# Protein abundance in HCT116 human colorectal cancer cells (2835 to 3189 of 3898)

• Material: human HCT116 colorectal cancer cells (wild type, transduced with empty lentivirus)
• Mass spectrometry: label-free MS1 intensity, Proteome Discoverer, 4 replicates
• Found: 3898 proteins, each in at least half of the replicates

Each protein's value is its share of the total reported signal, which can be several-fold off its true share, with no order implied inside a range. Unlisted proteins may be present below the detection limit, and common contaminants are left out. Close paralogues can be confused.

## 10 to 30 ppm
gene	accession
ACD	Q96AP0
AFDN	P55196
AGO2	Q9UKV8
AIFM2	Q9BRQ8
ALKBH2	Q6NS38
ANXA10	Q9UJ72
AQR	O60306
ARHGEF12	Q9NZN5
ARK2N	Q96B23
ARMC10	Q8N2F6
ASDURF	L0R819
ATP2B4	P23634
ATXN2	Q99700
ATXN7L3B	Q96GX2
BCL7C	Q8WUZ0
BPTF	Q12830
C8orf33	Q9H7E9
CASP6	P55212
CCDC91	Q7Z6B0
CD276	Q5ZPR3
CDC27	P30260
CDCA8	Q53HL2
CDK12	Q9NYV4
CDK7	P50613
CETN3	O15182
CHCHD6	Q9BRQ6
CHEK2	O96017
CHMP6	Q96FZ7
CNOT7	Q9UIV1
CNOT9	Q92600
COMMD4	Q9H0A8
COMMD8	Q9NX08
COQ9	O75208
CRYBG1	Q9Y4K1
CRYZL1	O95825
CYP51A1	Q16850
DDX50	Q9BQ39
DPH2	Q9BQC3
DUSP3	P51452
EPB41L1	Q9H4G0
ERRFI1	Q9UJM3
ESS2	Q96DF8
EXOC8	Q8IYI6
FLYWCH2	Q96CP2
FOXK1	P85037
GADD45GIP1	Q8TAE8
GATD1	Q8NB37
GGH	Q92820
GINS2	Q9Y248
GOLGA2	Q08379
GPN1	Q9HCN4
GSK3B	P49841
GSTT2B	P0CG30
H0YIV9	H0YIV9
HARS2	P49590
HEATR3	Q7Z4Q2
HIF1AN	Q9NWT6
HIP1	O00291
HMGN5	P82970
HPF1	Q9NWY4
HSF1	Q00613
IPO8	O15397
IVD	P26440
KIAA1671	Q9BY89
KIN	O60870
L2HGDH	Q9H9P8
LEMD2	Q8NC56
LRRC8E	Q6NSJ5
LUC7L	Q9NQ29
LZTFL1	Q9NQ48
MALSU1	Q96EH3
MAOA	P21397
MAP4K4	O95819
MARK2	Q7KZI7
MCCC2	Q9HCC0
MPHOSPH8	Q99549
MRGBP	Q9NV56
MRPL19	P49406
MRPL54	Q6P161
MRTFB	Q9ULH7
MT-ND5	P03915
MVD	P53602
MYO1E	Q12965
NARS2	Q96I59
NCBP3	Q53F19
NCDN	Q9UBB6
NDUFAF2	Q8N183
NECTIN2	Q92692
NFATC2IP	Q8NCF5
NOP9	Q86U38
NT5E	P21589
NUDT12	Q9BQG2
NUDT3	O95989
ODR4	Q5SWX8
OS9	Q13438
OSBP2	Q969R2
OSBPL9	Q96SU4
PANK4	Q9NVE7
PDF	Q9HBH1
PDLIM2	Q96JY6
PDPR	Q8NCN5
PEPD	P12955
PHLDB2	Q86SQ0
PLEKHA1	Q9HB21
PNPLA6	Q8IY17
POGLUT3	Q7Z4H8
POLB	P06746
PPIL2	Q13356
PPP2R1B	P30154
PRIM2	P49643
PSPH	P78330
PURA	Q00577
PYCR3	Q53H96
RABGAP1	Q9Y3P9
RANBP6	O60518
RIC8A	Q9NPQ8
RIMOC1	A6NDU8
RMDN3	Q96TC7
ROCK2	O75116
RPTOR	Q8N122
RTF2	Q9BY42
RUFY1	Q96T51
SEC16A	O15027
SFSWAP	Q12872
SLAIN2	Q9P270
SMAD2	Q15796
SMARCAD1	Q9H4L7
SMN1	Q16637
SNX17	Q15036
SPRYD7	Q5W111
SRSF4	Q08170
STAMBP	O95630
STRN4	Q9NRL3
STX5	Q13190
STXBP1	P61764
SURF1	Q15526
TAGLN	Q01995
TBC1D8B	Q0IIM8
TJP2	Q9UDY2
TMEM201	Q5SNT2
TPP1	O14773
TRNT1	Q96Q11
TVP23C	Q96ET8
UBE2A	P49459
UBE2Z	Q9H832
UBR5	O95071
UPF2	Q9HAU5
USP48	Q86UV5
VGF	O15240
VPS33B	Q9H267
VTI1A	Q96AJ9
WIPI2	Q9Y4P8
XPO4	Q9C0E2
ZBTB7A	O95365
ZC3H4	Q9UPT8
ZC3HAV1L	Q96H79
ZNHIT6	Q9NWK9

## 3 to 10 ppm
gene name	accession
AAR2	Q9Y312
ABI1	Q8IZP0
ACTBL2	Q562R1
ADAM10	O14672
ALKBH5	Q6P6C2
AMPD2	Q01433
ANKMY2	Q8IV38
AP1S3	Q96PC3
ARFGEF2	Q9Y6D5
ARID1A	O14497
ARL6IP4	Q66PJ3
ARMCX3	Q9UH62
ARPC1A	Q92747
ARRB2	P32121
ASB6	Q9NWX5
ASF1A	Q9Y294
ASH2L	Q9UBL3
ATE1	O95260
ATP6AP1	Q15904
ATPAF2	Q8N5M1
ATRX	P46100
BAG4	O95429
BCL2L1	Q07817
BIRC5	O15392
CASP8	Q14790
CBL	P22681
CCDC97	Q96F63
CHAF1B	Q13112
CHCHD2P9	Q5T1J5
CHD1L	Q86WJ1
CHEK1	O14757
CNOT10	Q9H9A5
COG1	Q8WTW3
CSNK1D	P48730
CSRP2	Q16527
CWC22	Q9HCG8
CXorf38	Q8TB03
DAD1	P61803
DBR1	Q9UK59
DDA1	Q9BW61
DDX19B	Q9UMR2
DDX49	Q9Y6V7
DERA	Q9Y315
DIS3L2	Q8IYB7
DNAAF10	Q96MX6
DTX3L	Q8TDB6
DUSP12	Q9UNI6
DVL2	O14641
E9PSI1	E9PSI1
EIF2D	P41214
ERCC3	P19447
ERICH5	Q6P6B1
EXOC4	Q96A65
EXOSC1	Q9Y3B2
F11R	Q9Y624
FAF1	Q9UNN5
FKBP15	Q5T1M5
FLOT1	O75955
FOSL1	P15407
FSD1	Q9BTV5
GALNT2	Q10471
GDF15	Q99988
GEMIN2	O14893
GFER	P55789
GINS1	Q14691
GINS4	Q9BRT9
GMPR2	Q9P2T1
GNE	Q9Y223
GOLGA5	Q8TBA6
GOLM2	Q6P4E1
GOLPH3L	Q9H4A5
GPATCH4	Q5T3I0
GPN3	Q9UHW5
GTF2H1	P32780
GTF3C2	Q8WUA4
GTF3C3	Q9Y5Q9
HABP4	Q5JVS0
HAUS8	Q9BT25
HCCS	P53701
HERC4	Q5GLZ8
HGH1	Q9BTY7
HID1	Q8IV36
INPP1	P49441
INTS14	Q96SY0
INTS3	Q68E01
KCTD5	Q9NXV2
KIAA1143	Q96AT1
KIAA2013	Q8IYS2
KIF22	Q14807
KIFC1	Q9BW19
KLF16	Q9BXK1
LAMTOR2	Q9Y2Q5
LARP7	Q4G0J3
LARS2	Q15031
LIN7C	Q9NUP9
LRRC40	Q9H9A6
LRRFIP2	Q9Y608
LUZP1	Q86V48
MAN2A1	Q16706
MAP2	P11137
METTL15	A6NJ78
MGST3	O14880
MICU2	Q8IYU8
MID1IP1	Q9NPA3
MNAT1	P51948
MORC3	Q14149
MT-ND4	P03905
MTERF3	Q96E29
MYO1A	Q9UBC5
MYO1D	O94832
NACC1	Q96RE7
NEIL2	Q969S2
NELFCD	Q8IXH7
NFKB1	P19838
NFS1	Q9Y697
NFU1	Q9UMS0
NFYB	P25208
NOMO1	Q15155
NT5C3A	Q9H0P0
NUDCD3	Q8IVD9
OCIAD2	Q56VL3
OPLAH	O14841
P4HA2	O15460
PCCB	P05166
PCM1	Q15154
PHC3	Q8NDX5
PHIP	Q8WWQ0
PIK3C2A	O00443
PLCD3	Q8N3E9
PLD3	Q8IV08
PNKP	Q96T60
POLR2L	P62875
PPM1B	O75688
PPP2R5E	Q16537
PRKAR2B	P31323
PRPF39	Q86UA1
PSMF1	Q92530
PSMG2	Q969U7
QRSL1	Q9H0R6
QTRT1	Q9BXR0
RAB23	Q9ULC3
RAB25	P57735
RAB3GAP1	Q15042
RABEP1	Q15276
RBBP6	Q7Z6E9
RBM5	P52756
RCC1L	Q96I51
REXO4	Q9GZR2
RNF14	Q9UBS8
RPP25L	Q8N5L8
RPP30	P78346
RPP40	O75818
RRP15	Q9Y3B9
SAP18	O00422
SCYL2	Q6P3W7
SDHC	Q99643
SELENOF	O60613
SGF29	Q96ES7
SH2D4A	Q9H788
SLC25A12	O75746
SLC25A13	Q9UJS0
SMPD4	Q9NXE4
SMTN	P53814
SNF8	Q96H20
SOAT1	P35610
SPRY4	Q9C004
SRPK2	P78362
STK3	Q13188
SUGP2	Q8IX01
SYNJ2BP	P57105
SZRD1	Q7Z422
TAP2	Q03519
TBCC	Q15814
TCAF1	Q9Y4C2
TEX264	Q9Y6I9
TFDP1	Q14186
TGM2	P21980
THBS1	P07996
THEM6	Q8WUY1
THUMPD3	Q9BV44
TIMELESS	Q9UNS1
TMX2	Q9Y320
TOE1	Q96GM8
TOM1	O60784
TRABD	Q9H4I3
TSEN2	Q8NCE0
TSSC4	Q9Y5U2
TXNDC9	O14530
UBE2E3	Q969T4
UBR2	Q8IWV8
URI1	O94763
UTP25	Q68CQ4
VPS45	Q9NRW7
WAC	Q9BTA9
WDR11	Q9BZH6
WFS1	O76024
XPOT	O43592
ZNF598	Q86UK7